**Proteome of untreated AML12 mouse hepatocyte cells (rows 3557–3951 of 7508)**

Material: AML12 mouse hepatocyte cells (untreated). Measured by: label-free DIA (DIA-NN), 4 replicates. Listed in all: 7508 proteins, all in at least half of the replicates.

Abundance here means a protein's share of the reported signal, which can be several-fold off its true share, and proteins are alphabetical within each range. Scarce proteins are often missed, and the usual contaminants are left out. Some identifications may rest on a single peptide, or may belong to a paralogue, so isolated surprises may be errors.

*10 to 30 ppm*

| gene name | protein id | protein name |
| --- | --- | --- |
| Aass | Q99K67 | Alpha-aminoadipic semialdehyde synthase, mitochondrial |
| Abhd16a | Q9Z1Q2 | Phosphatidylserine lipase ABHD16A |
| Abhd6 | Q8R2Y0 | Monoacylglycerol lipase ABHD6 |
| Acox2 | Q9QXD1 | Peroxisomal acyl-coenzyme A oxidase 2 |
| Acox3 | Q9EPL9 | Peroxisomal acyl-coenzyme A oxidase 3 |
| Adam9 | Q61072 | Disintegrin and metalloproteinase domain-containing protein 9 |
| Adissp | Q9D1K7 | Adipose-secreted signaling protein |
| Adnp | Q9Z103 | Activity-dependent neuroprotector homeobox protein |
| Akap1 | O08715 | A-kinase anchor protein 1, mitochondrial |
| Akap13 | E9Q394 | A-kinase anchor protein 13 |
| Akr1c6 | P70694 | Estradiol 17 beta-dehydrogenase 5 |
| Amt | Q8CFA2 | Aminomethyltransferase, mitochondrial |
| Anapc5 | Q8BTZ4 | Anaphase-promoting complex subunit 5 |
| Anapc7 | Q9WVM3 | Anaphase-promoting complex subunit 7 |
| Ankrd28 | Q505D1 | Serine/threonine-protein phosphatase 6 regulatory ankyrin repeat subunit A |
| Ano1 | Q8BHY3 | Anoctamin-1 |
| Antkmt | Q501J2 | Adenine nucleotide translocase lysine N-methyltransferase |
| Antxr2 | Q6DFX2 | Anthrax toxin receptor 2 |
| App | P12023 | Amyloid-beta precursor protein |
| Arfgef1 | G3X9K3 | Brefeldin A-inhibited guanine nucleotide-exchange protein 1 |
| Arhgef10l | A2AWP8 | Rho guanine nucleotide exchange factor 10-like protein |
| Arhgef12 | Q8R4H2 | Rho guanine nucleotide exchange factor 12 |
| Arhgef5 | E9Q7D5 | Rho guanine nucleotide exchange factor 5 |
| Arhgef7 | Q9ES28 | Rho guanine nucleotide exchange factor 7 |
| Arid1a | A2BH40 | AT-rich interactive domain-containing protein 1A |
| Asrgl1 | Q8C0M9 | Isoaspartyl peptidase/L-asparaginase |
| Atp6ap1 | Q9R1Q9 | V-type proton ATPase subunit S1 |
| Atp6ap2 | Q9CYN9 | Renin receptor |
| Atxn7l3b | Q3UD01 | Ataxin-7-like protein 3B |
| Aven | Q9D9K3 | Cell death regulator Aven |
| B4gat1 | Q8BWP8 | Beta-1,4-glucuronyltransferase 1 |
| Bag5 | Q8CI32 | BAG family molecular chaperone regulator 5 |
| Bicc1 | Q99MQ1 | Protein bicaudal C homolog 1 |
| Bicd2 | Q921C5 | Protein bicaudal D homolog 2 |
| Bod1l | E9Q6J5 | Biorientation of chromosomes in cell division protein 1-like 1 |
| Brap | Q99MP8 | BRCA1-associated protein |
| Brcc3dc | Q7M757 | Lys-63-specific deubiquitinase BRCC36-like |
| Brd3/Brd4 | Q8K2F0 | Bromodomain-containing protein 3 |
| Brd4 | Q9ESU6 | Bromodomain-containing protein 4 |
| Bri3bp | Q8BXV2 | BRI3-binding protein |
| Bsdc1 | Q80Y55 | BSD domain-containing protein 1 |
| C3 | P01027 | Complement C3 |
| C4b | P01029 | Complement C4-B |
| Cacna2d1 | O08532 | Voltage-dependent calcium channel subunit alpha-2/delta-1 |
| Cacul1 | Q8R0X2 | CDK2-associated and cullin domain-containing protein 1 |
| Ccdc71 | Q8VEG0 | Coiled-coil domain-containing protein 71 |
| Ccna2 | P51943 | Cyclin-A2 |
| Ccnh | Q61458 | Cyclin-H |
| Ccz1 | Q8C1Y8 | Vacuolar fusion protein CCZ1 homolog |
| Cdc16 | Q8R349 | Cell division cycle protein 16 homolog |
| Cdc40 | Q9DC48 | Pre-mRNA-processing factor 17 |
| Cdc42se2 | Q8BGH7 | CDC42 small effector protein 2 |
| Cdk5rap3 | Q99LM2 | CDK5 regulatory subunit-associated protein 3 |
| Cdkn1b | P46414 | Cyclin-dependent kinase inhibitor 1B |
| Cebpb | P28033 | CCAAT/enhancer-binding protein beta |
| Celsr3 | Q91ZI0 | Cadherin EGF LAG seven-pass G-type receptor 3 |
| Cers5 | Q9D6K9 | Ceramide synthase 5 |
| Cers6 | Q8C172 | Ceramide synthase 6 |
| Cetn1/Cetn2 | P41209 | Centrin-1 |
| Chac2 | Q9CQG1 | Putative glutathione-specific gamma-glutamylcyclotransferase 2 |
| Chd1 | P40201 | Chromodomain-helicase-DNA-binding protein 1 |
| Chd8 | Q09XV5 | Chromodomain-helicase-DNA-binding protein 8 |
| Chek1 | O35280 | Serine/threonine-protein kinase Chk1 |
| Chm | Q9QXG2 | Rab proteins geranylgeranyltransferase component A 1 |
| Chmp4c | Q9D7F7 | Charged multivesicular body protein 4c |
| Chmp5 | Q9D7S9 | Charged multivesicular body protein 5 |
| Chmp6 | P0C0A3 | Charged multivesicular body protein 6 |
| Chst12 | Q99LL3 | Carbohydrate sulfotransferase 12 |
| Clptm1l | Q8BXA5 | Lipid scramblase CLPTM1L |
| Cmas | Q99KK2 | N-acylneuraminate cytidylyltransferase |
| Cnot2 | Q8C5L3 | CCR4-NOT transcription complex subunit 2 |
| Coq4 | Q8BGB8 | Ubiquinone biosynthesis protein COQ4 homolog, mitochondrial |
| Cox14 | Q8BH51 | Cytochrome c oxidase assembly protein COX14 |
| Cript | O70333 | Cysteine-rich PDZ-binding protein |
| Csnk1e | Q9JMK2 | Casein kinase I isoform epsilon |
| Ctdnep1 | Q3TP92 | CTD nuclear envelope phosphatase 1 |
| Cwc22 | Q8C5N3 | Pre-mRNA-splicing factor CWC22 homolog |
| Cyb5r1 | Q9DB73 | NADH-cytochrome b5 reductase 1 |
| Cyp2j6 | O54750 | Cytochrome P450 2J6 |
| Cyp39a1 | Q9JKJ9 | 24-hydroxycholesterol 7-alpha-hydroxylase |
| Cyth2/Cyth1 | P63034 | Cytohesin-2 |
| Dag1 | Q62165 | Dystroglycan 1 |
| Dapk3 | O54784 | Death-associated protein kinase 3 |
| Dbr1 | Q923B1 | Lariat debranching enzyme |
| Dcaf13 | Q6PAC3 | DDB1- and CUL4-associated factor 13 |
| Dcaf7 | P61963 | DDB1- and CUL4-associated factor 7 |
| Ddrgk1 | Q80WW9 | DDRGK domain-containing protein 1 |
| Ddx10 | Q80Y44 | Probable ATP-dependent RNA helicase DDX10 |
| Ddx28 | Q9CWT6 | Probable ATP-dependent RNA helicase DDX28 |
| Ddx31 | Q6NZQ2 | ATP-dependent DNA helicase DDX31 |
| Degs1 | O09005 | Sphingolipid delta(4)-desaturase DES1 |
| Dguok | Q9QX60 | Deoxyguanosine kinase, mitochondrial |
| Dhps | Q3TXU5 | Deoxyhypusine synthase |
| Dhrs11 | Q3U0B3 | Dehydrogenase/reductase SDR family member 11 |
| Diaph2 | O70566 | Protein diaphanous homolog 2 |
| Dmap1 | Q9JI44 | DNA methyltransferase 1-associated protein 1 |
| Dnajb12 | Q9QYI4 | DnaJ homolog subfamily B member 12 |
| Dock9 | Q8BIK4 | Dedicator of cytokinesis protein 9 |
| Dpcd | Q8BPA8 | Protein DPCD |
| Dph6 | Q9CQ28 | Diphthine--ammonia ligase |
| Dpp9 | Q8BVG4 | Dipeptidyl peptidase 9 |
| Dus3l | Q91XI1 | tRNA-dihydrouridine(47) synthase [NAD(P)(+)]-like |
| Dynlt1 | P51807 | Dynein light chain Tctex-type 1 |
| Ecd | Q9CS74 | Protein ecdysoneless homolog |
| Eef1akmt1 | Q9CY45 | EEF1A lysine methyltransferase 1 |
| Eef2k | O08796 | Eukaryotic elongation factor 2 kinase |
| Eefsec | Q9JHW4 | Selenocysteine-specific elongation factor |
| Eif1ad | Q3THJ3 | Probable RNA-binding protein EIF1AD |
| Eif2d | Q61211 | Eukaryotic translation initiation factor 2D |
| Eipr1 | Q8K0G5 | EARP and GARP complex-interacting protein 1 |
| Elmo2/Elmo1 | Q8BHL5 | Engulfment and cell motility protein 2 |
| Elovl5 | Q8BHI7 | Very long chain fatty acid elongase 5 |
| Elovl7 | Q9D2Y9 | Very long chain fatty acid elongase 7 |
| Endod1 | Q8C522 | Endonuclease domain-containing 1 protein |
| Ep300/Crebbp | B2RWS6 | Histone acetyltransferase p300 |
| Epn1 | Q80VP1 | Epsin-1 |
| Ercc2 | O08811 | General transcription and DNA repair factor IIH helicase subunit XPD |
| Eri1 | Q7TMF2 | 3'-5' exoribonuclease 1 |
| Erlin1 | Q91X78 | Erlin-1 |
| Exoc2 | Q9D4H1 | Exocyst complex component 2 |
| Ezh2 | Q61188 | Histone-lysine N-methyltransferase EZH2 |
| Fadd | Q61160 | FAS-associated death domain protein |
| Fam32a | Q9CR80 | Protein FAM32A |
| Fes | P16879 | Tyrosine-protein kinase Fes/Fps |
| Fignl1 | Q8BPY9 | Fidgetin-like protein 1 |
| Fiz1 | Q9WTJ4 | Flt3-interacting zinc finger protein 1 |
| Fnbp1l | Q8K012 | Formin-binding protein 1-like |
| Fto | Q8BGW1 | Alpha-ketoglutarate-dependent dioxygenase FTO |
| Fv1 | P70213 | Friend virus susceptibility protein 1 |
| Galnt6 | Q8C7U7 | Polypeptide N-acetylgalactosaminyltransferase 6 |
| Gcc2 | Q8CHG3 | GRIP and coiled-coil domain-containing protein 2 |
| Gid8 | Q9D7M1 | Glucose-induced degradation protein 8 homolog |
| Gins4 | Q99LZ3 | DNA replication complex GINS protein SLD5 |
| Glb1 | P23780 | Beta-galactosidase |
| Glmn | Q8BZM1 | Glomulin |
| Glyat | Q91XE0 | Glycine N-acyltransferase |
| Gmfg | Q9ERL7 | Glia maturation factor gamma |
| Golga2 | Q921M4 | Golgin subfamily A member 2 |
| Golga3 | P55937 | Golgin subfamily A member 3 |
| Gosr1 | O88630 | Golgi SNAP receptor complex member 1 |
| Gpat4 | Q8K2C8 | Glycerol-3-phosphate acyltransferase 4 |
| Gphn | Q8BUV3 | Gephyrin |
| Gprc5c | Q8K3J9 | G-protein coupled receptor family C group 5 member C |
| Gtf3c4 | Q8BMQ2 | General transcription factor 3C polypeptide 4 |
| Gtse1 | Q8R080 | G2 and S phase-expressed protein 1 |
| Guf1 | Q8C3X4 | Translation factor Guf1, mitochondrial |
| Gys1 | Q9Z1E4 | Glycogen [starch] synthase, muscle |
| H2-Q10/H2-D1/H2-K1/… | P01898 | H-2 class I histocompatibility antigen, Q10 alpha chain |
| Hax1 | O35387 | HCLS1-associated protein X-1 |
| Hccs | P53702 | Holocytochrome c-type synthase |
| Hddc3 | Q9D114 | Guanosine-3',5'-bis(diphosphate) 3'-pyrophosphohydrolase MESH1 |
| Higd1a | Q9JLR9 | HIG1 domain family member 1A, mitochondrial |
| Hirip3 | Q8BLH7 | HIRA-interacting protein 3 |
| Hltf | Q6PCN7 | Helicase-like transcription factor |
| Homer3 | Q99JP6 | Homer protein homolog 3 |
| Hsd11b1 | P50172 | 11-beta-hydroxysteroid dehydrogenase 1 |
| Hspa13 | Q8BM72 | Heat shock 70 kDa protein 13 |
| Hspb1 | P14602 | Heat shock protein beta-1 |
| Igsf11 | P0C673 | Immunoglobulin superfamily member 11 |
| Inpp1 | P49442 | Inositol polyphosphate 1-phosphatase |
| Ints10 | Q8K2A7 | Integrator complex subunit 10 |
| Ints2 | Q80UK8 | Integrator complex subunit 2 |
| Ints8 | Q80V86 | Integrator complex subunit 8 |
| Itga1 | Q3V3R4 | Integrin alpha-1 |
| Itga5 | P11688 | Integrin alpha-5 |
| Itgb2 | P11835 | Integrin beta-2 |
| Jag1 | Q9QXX0 | Protein jagged-1 |
| Kat7 | Q5SVQ0 | Histone acetyltransferase KAT7 |
| Kdelr1/Kdelr2 | Q99JH8 | ER lumen protein-retaining receptor 1 |
| Khdc4 | Q3TCX3 | KH homology domain-containing protein 4 |
| Khdrbs3 | Q9R226 | KH domain-containing, RNA-binding, signal transduction-associated protein 3 |
| Knl1 | Q66JQ7 | Outer kinetochore KNL1 complex subunit KNL1 |
| Kntc1 | Q8C3Y4 | Kinetochore-associated protein 1 |
| Kpna6 | O35345 | Importin subunit alpha-7 |
| Lamc1 | P02468 | Laminin subunit gamma-1 |
| Lats1 | Q8BYR2 | Serine/threonine-protein kinase LATS1 |
| Limd1 | Q9QXD8 | LIM domain-containing protein 1 |
| Lmbrd1 | Q8K0B2 | Lysosomal cobalamin transport escort protein LMBD1 |
| Lnpk | Q7TQ95 | Endoplasmic reticulum junction formation protein lunapark |
| Lonp2 | Q9DBN5 | Lon protease homolog 2, peroxisomal |
| Lpcat1 | Q3TFD2 | Lysophosphatidylcholine acyltransferase 1 |
| Ltv1 | Q6NSQ7 | Protein LTV1 homolog |
| Luzp1 | Q8R4U7 | Leucine zipper protein 1 |
| Lyrm4 | Q8K215 | LYR motif-containing protein 4 |
| Macf1 | Q69ZZ9 | Microtubule-actin cross-linking factor 1, isoforms 6/7 |
| Maff | O54791 | Transcription factor MafF |
| Maged1 | Q9QYH6 | Melanoma-associated antigen D1 |
| Magi1 | Q6RHR9 | Membrane-associated guanylate kinase, WW and PDZ domain-containing protein 1 |
| Mansc1 | Q9CR33 | MANSC domain-containing protein 1 |
| Map3k2 | Q61083 | Mitogen-activated protein kinase kinase kinase 2 |
| Mapk7 | Q9WVS8 | Mitogen-activated protein kinase 7 |
| Mavs | Q8VCF0 | Mitochondrial antiviral-signaling protein |
| Mboat7 | Q8CHK3 | Membrane-bound acylglycerophosphatidylinositol O-acyltransferase MBOAT7 |
| Mcat | Q8R3F5 | Malonyl-CoA-acyl carrier protein transacylase, mitochondrial |
| Mcts2/Mcts1 | Q9CQ21 | Malignant T-cell-amplified sequence 2 |
| Mdc1 | Q5PSV9 | Mediator of DNA damage checkpoint protein 1 |
| Meaf6 | Q2VPQ9 | Chromatin modification-related protein MEAF6 |
| Mettl13 | Q91YR5 | eEF1A lysine and N-terminal methyltransferase |
| Mgat2 | Q921V5 | Alpha-1,6-mannosyl-glycoprotein 2-beta-N-acetylglucosaminyltransferase |
| Micu2 | Q8CD10 | Calcium uptake protein 2, mitochondrial |
| Mipep | A6H611 | Mitochondrial intermediate peptidase |
| Mphosph10 | Q810V0 | U3 small nucleolar ribonucleoprotein protein MPP10 |
| Mrpl10 | Q3TBW2 | Large ribosomal subunit protein uL10m |
| Mrpl2 | Q9D773 | Large ribosomal subunit protein uL2m |
| Mrps18b | Q99N84 | Small ribosomal subunit protein mS40 |
| Msra | Q9D6Y7 | Mitochondrial peptide methionine sulfoxide reductase |
| Mta3/Mta2 | Q924K8 | Metastasis-associated protein MTA3 |
| Mtif2 | Q91YJ5 | Translation initiation factor IF-2, mitochondrial |
| Myl3 | P09542 | Myosin light chain 3 |
| Naa30 | Q8CES0 | N-alpha-acetyltransferase 30 |
| Naga | Q9QWR8 | Alpha-N-acetylgalactosaminidase |
| Ncald | Q91X97 | Neurocalcin-delta |
| Ndc1 | Q8VCB1 | Nucleoporin NDC1 |
| Ndufa5 | Q9CPP6 | NADH dehydrogenase [ubiquinone] 1 alpha subcomplex subunit 5 |
| Ndufaf1 | Q9CWX2 | Complex I intermediate-associated protein 30, mitochondrial |
| Ndufaf3 | Q9JKL4 | NADH dehydrogenase [ubiquinone] 1 alpha subcomplex assembly factor 3 |
| Ndufs6 | P52503 | NADH dehydrogenase [ubiquinone] iron-sulfur protein 6, mitochondrial |
| Ndufv3 | Q8BK30 | NADH dehydrogenase [ubiquinone] flavoprotein 3, mitochondrial |
| Nek9 | Q8K1R7 | Serine/threonine-protein kinase Nek9 |
| Nhsl3 | A2A7S8 | NHS-like protein 3 |
| Nipbl | Q6KCD5 | Nipped-B-like protein |
| Nmnat3 | Q99JR6 | Nicotinamide/nicotinic acid mononucleotide adenylyltransferase 3 |
| Noa1 | Q9JJG9 | Nitric oxide-associated protein 1 |
| Nop53 | Q8BK35 | Ribosome biogenesis protein NOP53 |
| Npc1 | O35604 | NPC intracellular cholesterol transporter 1 |
| Nt5dc3 | Q3UHB1 | 5'-nucleotidase domain-containing protein 3 |
| Nub1 | P54729 | NEDD8 ultimate buster 1 |
| Nubp1 | Q9R060 | Cytosolic Fe-S cluster assembly factor NUBP1 |
| Nudt16l1 | Q8VHN8 | Tudor-interacting repair regulator protein |
| Nudt19 | P11930 | Acyl-coenzyme A diphosphatase NUDT19 |
| Odr4 | Q4PJX1 | Protein odr-4 homolog |
| Os9 | Q8K2C7 | Protein OS-9 |
| Ostc | Q78XF5 | Oligosaccharyltransferase complex subunit OSTC |
| Pam16 | Q9CQV1 | Mitochondrial import inner membrane translocase subunit TIM16 |
| Papola/Papolb | Q61183 | Poly(A) polymerase alpha |
| Parp4 | E9PYK3 | Protein mono-ADP-ribosyltransferase PARP4 |
| Pelo | Q80X73 | Protein pelota homolog |
| Pgghg | Q8BP56 | Protein-glucosylgalactosylhydroxylysine glucosidase |
| Pigw | Q8C398 | Glucosaminyl-phosphatidylinositol-acyltransferase PIGW |
| Pik3r4 | Q8VD65 | Phosphoinositide 3-kinase regulatory subunit 4 |
| Pkn1 | P70268 | Serine/threonine-protein kinase N1 |
| Plxna1/Plxna2/Plxna4 | P70206 | Plexin-A1 |
| Pofut2 | Q8VHI3 | GDP-fucose protein O-fucosyltransferase 2 |
| Poglut2 | Q9JHP7 | Protein O-glucosyltransferase 2 |
| Polb | Q8K409 | DNA polymerase beta |
| Pold3 | Q9EQ28 | DNA polymerase delta subunit 3 |
| Polr1b | P70700 | DNA-directed RNA polymerase I subunit RPA2 |
| Polr3k | Q9CQZ7 | DNA-directed RNA polymerase III subunit RPC10 |
| Pon2 | Q62086 | Serum paraoxonase/arylesterase 2 |
| Ppif | Q99KR7 | Peptidyl-prolyl cis-trans isomerase F, mitochondrial |
| Ppox | P51175 | Protoporphyrinogen oxidase |
| Ppp1r12b/Ppp1r12a | Q8BG95 | Protein phosphatase 1 regulatory subunit 12B |
| Ppp2r5a | Q6PD03 | Serine/threonine-protein phosphatase 2A 56 kDa regulatory subunit alpha isoform |
| Ppp4r3b | Q922R5 | Serine/threonine-protein phosphatase 4 regulatory subunit 3B |
| Ppp6r1 | Q7TSI3 | Serine/threonine-protein phosphatase 6 regulatory subunit 1 |
| Prkar2b | P31324 | cAMP-dependent protein kinase type II-beta regulatory subunit |
| Prrc2b | Q7TPM1 | Protein PRRC2B |
| Psap | Q61207 | Prosaposin |
| Psmd10 | Q9Z2X2 | 26S proteasome non-ATPase regulatory subunit 10 |
| Psme3ip1 | Q91WE2 | PSME3-interacting protein |
| Psmg2 | Q9EST4 | Proteasome assembly chaperone 2 |
| Ptges2 | Q8BWM0 | Prostaglandin E synthase 2 |
| Ptpmt1 | Q66GT5 | Phosphatidylglycerophosphatase and protein-tyrosine phosphatase 1 |
| Ptpn6 | P29351 | Tyrosine-protein phosphatase non-receptor type 6 |
| Q8WUR0 | Q8WUR0 | Protein C19orf12 homolog |
| Q91WE4 | Q91WE4 | UPF0729 protein C18orf32 homolog |
| Rab12 | P35283 | Ras-related protein Rab-12 |
| Rab17 | P35292 | Ras-related protein Rab-17 |
| Rab3gap1 | Q80UJ7 | Rab3 GTPase-activating protein catalytic subunit |
| Rab3ip | Q68EF0 | Rab-3A-interacting protein |
| Rad1 | Q9QWZ1 | Cell cycle checkpoint protein RAD1 |
| Ralgps2 | Q9ERD6 | Ras-specific guanine nucleotide-releasing factor RalGPS2 |
| Rbbp9 | O88851 | Serine hydrolase RBBP9 |
| Rbfox2 | Q8BP71 | RNA binding protein fox-1 homolog 2 |
| Rbm15 | Q0VBL3 | RNA-binding protein 15 |
| Rbm34 | Q8C5L7 | RNA-binding protein 34 |
| Rbm5 | Q91YE7 | RNA-binding protein 5 |
| Rbms1 | Q91W59 | RNA-binding motif, single-stranded-interacting protein 1 |
| Rbpj | P31266 | Recombining binding protein suppressor of hairless |
| Reep3 | Q99KK1 | Receptor expression-enhancing protein 3 |
| Rfc1 | P35601 | Replication factor C subunit 1 |
| Rfk | Q8CFV9 | Riboflavin kinase |
| Rhpn2 | Q8BWR8 | Rhophilin-2 |
| Rif1 | Q6PR54 | Telomere-associated protein RIF1 |
| Ring1/Rnf2 | O35730 | E3 ubiquitin-protein ligase RING1 |
| Rnf2 | Q9CQJ4 | E3 ubiquitin-protein ligase RING2 |
| Rpf1 | Q7TND5 | Ribosome production factor 1 |
| Rtn4ip1 | Q924D0 | NAD(P)H oxidoreductase RTN4IP1, mitochondrial |
| Runx2 | Q08775 | Runt-related transcription factor 2 |
| Scamp2 | Q9ERN0 | Secretory carrier-associated membrane protein 2 |
| Scamp4 | Q9JKV5 | Secretory carrier-associated membrane protein 4 |
| Sdad1 | Q80UZ2 | Protein SDA1 homolog |
| Sdhc | Q9CZB0 | Succinate dehydrogenase cytochrome b560 subunit, mitochondrial |
| Sel1l | Q9Z2G6 | Protein sel-1 homolog 1 |
| Selenof | Q9ERR7 | Selenoprotein F |
| Serpinb5 | P70124 | Serpin B5 |
| Setd1a | E9PYH6 | Histone-lysine N-methyltransferase SETD1A |
| Setx | A2AKX3 | Probable helicase senataxin |
| Shc2 | Q8BMC3 | SHC-transforming protein 2 |
| Shroom2 | A2ALU4 | Protein Shroom2 |
| Sipa1 | P46062 | Signal-induced proliferation-associated protein 1 |
| Sipa1l3 | G3X9J0 | Signal-induced proliferation-associated 1-like protein 3 |
| Slc12a7 | Q9WVL3 | Solute carrier family 12 member 7 |
| Slc12a9 | Q99MR3 | Solute carrier family 12 member 9 |
| Slc1a5 | P51912 | Neutral amino acid transporter B(0) |
| Slc25a30 | Q9CR58 | Kidney mitochondrial carrier protein 1 |
| Slc27a4 | Q91VE0 | Long-chain fatty acid transport protein 4 |
| Slc39a11 | Q8BWY7 | Zinc transporter ZIP11 |
| Slc7a1 | Q09143 | High affinity cationic amino acid transporter 1 |
| Slfn9 | B1ARD6 | Schlafen family member 9 |
| Smap2 | Q7TN29 | Stromal membrane-associated protein 2 |
| Smc5 | Q8CG46 | Structural maintenance of chromosomes protein 5 |
| Snrnp27 | Q8K194 | U4/U6.U5 small nuclear ribonucleoprotein 27 kDa protein |
| Snx17 | Q8BVL3 | Sorting nexin-17 |
| Sp3 | O70494 | Transcription factor Sp3 |
| Srbd1 | Q497V5 | S1 RNA-binding domain-containing protein 1 |
| St3gal4 | Q91Y74 | CMP-N-acetylneuraminate-beta-galactosamide-alpha-2,3-sialyltransferase 4 |
| Stard3nl | Q9DCI3 | STARD3 N-terminal-like protein |
| Stard4 | Q99JV5 | StAR-related lipid transfer protein 4 |
| Steap1 | Q9CWR7 | STEAP1 protein |
| Stim2 | P83093 | Stromal interaction molecule 2 |
| Stk25 | Q9Z2W1 | Serine/threonine-protein kinase 25 |
| Stk4 | Q9JI11 | Serine/threonine-protein kinase 4 |
| Stx3 | Q64704 | Syntaxin-3 |
| Stx4 | P70452 | Syntaxin-4 |
| Surf1 | P09925 | Surfeit locus protein 1 |
| Sympk | Q80X82 | Symplekin |
| Tab1 | Q8CF89 | TGF-beta-activated kinase 1 and MAP3K7-binding protein 1 |
| Tacc2 | Q9JJG0 | Transforming acidic coiled-coil-containing protein 2 |
| Taok3 | Q8BYC6 | Serine/threonine-protein kinase TAO3 |
| Tapt1 | Q4VBD2 | Transmembrane anterior posterior transformation protein 1 |
| Tars2 | Q3UQ84 | Threonine--tRNA ligase, mitochondrial |
| Tbc1d10b | Q8BHL3 | TBC1 domain family member 10B |
| Tbc1d8b | A3KGB4 | TBC1 domain family member 8B |
| Tbk1 | Q9WUN2 | Serine/threonine-protein kinase TBK1 |
| Tcerg1l/Tcerg1 | Q3B807 | Transcription elongation regulator 1-like protein |
| Them6 | Q80ZW2 | Protein THEM6 |
| Thnsl2 | Q80W22 | Threonine synthase-like 2 |
| Timmdc1 | Q8BUY5 | Complex I assembly factor TIMMDC1, mitochondrial |
| Tjap1 | Q9DCD5 | Tight junction-associated protein 1 |
| Tle3/Tle1/Tle4 | Q08122 | Transducin-like enhancer protein 3 |
| Tmem254 | P0DN89 | Transmembrane protein 254 |
| Tmem67 | Q8BR76 | Meckelin |
| Toe1 | Q9D2E2 | Target of EGR1 protein 1 |
| Tom1 | O88746 | Target of Myb1 membrane trafficking protein |
| Tom1l1 | Q923U0 | TOM1-like protein 1 |
| Tpx2 | A2APB8 | Targeting protein for Xklp2 |
| Trappc13 | Q3TIR1 | Trafficking protein particle complex subunit 13 |
| Trappc2 | Q9CQP2 | Trafficking protein particle complex subunit 2 |
| Trim33 | Q99PP7 | E3 ubiquitin-protein ligase TRIM33 |
| Trim56 | Q80VI1 | E3 ubiquitin-protein ligase TRIM56 |
| Triobp | Q99KW3 | TRIO and F-actin-binding protein |
| Trmt1l | A2RSY6 | tRNA (guanine(27)-N(2))-dimethyltransferase |
| Trrap | Q80YV3 | Transformation/transcription domain-associated protein |
| Tspan9 | Q8BJU2 | Tetraspanin-9 |
| Ttc39b | Q8BYY4 | Tetratricopeptide repeat protein 39B |
| Tubgcp2 | Q921G8 | Gamma-tubulin complex component 2 |
| Tubgcp3 | P58854 | Gamma-tubulin complex component 3 |
| Uba5 | Q8VE47 | Ubiquitin-like modifier-activating enzyme 5 |
| Ube2o | Q6ZPJ3 | (E3-independent) E2 ubiquitin-conjugating enzyme UBE2O |
| Ube4a | E9Q735 | Ubiquitin conjugation factor E4 A |
| Ube4b | Q9ES00 | Ubiquitin conjugation factor E4 B |
| Ubl7 | Q91W67 | Ubiquitin-like protein 7 |
| Ufsp2 | Q99K23 | Ufm1-specific protease 2 |
| Ugt2a3 | Q8BWQ1 | UDP-glucuronosyltransferase 2A3 |
| Unc5b | Q8K1S3 | Netrin receptor UNC5B |
| Uqcc1 | Q9CWU6 | Ubiquinol-cytochrome c reductase complex assembly factor 1 |
| Uqcc2 | Q9CQY6 | Ubiquinol-cytochrome c reductase complex assembly factor 2 |
| Usp3 | Q91W36 | Ubiquitin carboxyl-terminal hydrolase 3 |
| Usp8 | Q80U87 | Ubiquitin carboxyl-terminal hydrolase 8 |
| Utp11 | Q9CZJ1 | Probable U3 small nucleolar RNA-associated protein 11 |
| Utp25 | Q8BTT6 | U3 small nucleolar RNA-associated protein 25 homolog |
| Vamp3/Vamp2 | P63024 | Vesicle-associated membrane protein 3 |
| Vma22 | Q8VE99 | Vacuolar ATPase assembly protein VMA22 |
| Vps26c | O35075 | Vacuolar protein sorting-associated protein 26C |
| Vps33a | Q9D2N9 | Vacuolar protein sorting-associated protein 33A |
| Vps37b | Q8R0J7 | Vacuolar protein sorting-associated protein 37B |
| Vps37c | Q8R105 | Vacuolar protein sorting-associated protein 37C |
| Vps50 | Q8CI71 | Syndetin |
| Vrk3 | Q8K3G5 | Serine/threonine-protein kinase VRK3 |
| Vti1b | O88384 | Vesicle transport through interaction with t-SNAREs homolog 1B |
| Washc2 | Q6PGL7 | WASH complex subunit 2 |
| Wdr4 | Q9EP82 | tRNA (guanine-N(7)-)-methyltransferase non-catalytic subunit WDR4 |
| Wdr48 | Q8BH57 | WD repeat-containing protein 48 |
| Xrcc4 | Q924T3 | DNA repair protein XRCC4 |
| Xrn1 | P97789 | 5'-3' exoribonuclease 1 |
| Xxylt1 | Q3U4G3 | Xyloside xylosyltransferase 1 |
| Yif1b | Q9CX30 | Protein YIF1B |
| Ythdc1 | E9Q5K9 | YTH domain-containing protein 1 |
| Zc3h14 | Q8BJ05 | Zinc finger CCCH domain-containing protein 14 |
| Zfp120 | Q8BZW4 | Zinc finger protein 120 |
| Zgrf1 | Q0VGT4 | 5'-3' DNA helicase ZGRF1 |
| Zmat2 | Q9CPW7 | Zinc finger matrin-type protein 2 |
| Znf638 | Q61464 | Zinc finger protein 638 |
| Znfx1 | Q8R151 | NFX1-type zinc finger-containing protein 1 |